Rattus norvegicus Elmod2 – ELMO domain containing 2

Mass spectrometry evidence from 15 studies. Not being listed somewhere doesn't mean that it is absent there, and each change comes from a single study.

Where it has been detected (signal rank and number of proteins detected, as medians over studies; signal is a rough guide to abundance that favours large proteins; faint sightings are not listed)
liver; rank 1800 of 5200 (2 studies, 850 to 2800)
spinal cord; rank 2300 of 6900 (2 studies, 1300 to 3200)
kidney tubules; rank 2300 of 5900 (1 study)
kidney; rank 3400 of 7600 (2 studies, 2700 to 4100)
glomerulus; rank 3100 of 6200 (1 study)
cortical neurons; rank 2700 of 4700 (1 study)
heart; rank 3500 of 6500 (2 studies, 3200 to 3900)
trigeminal ganglion; rank 3300 of 4800 (1 study)
bone marrow mesenchymal stromal cells; rank 4400 of 7300 (1 study)
hippocampus; rank 5100 of 8500 (2 studies, 4600 to 5500)
primitive heart tube; rank 4800 of 7100 (1 study)
heart primordium; rank 4800 of 7200 (1 study)
neurointermediate lobe of pituitary; rank 5200 of 7800 (1 study)

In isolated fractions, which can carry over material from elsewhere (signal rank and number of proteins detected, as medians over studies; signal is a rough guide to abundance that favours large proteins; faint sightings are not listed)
L6 myoblasts, membranes; rank 1500 of 6200 (1 study)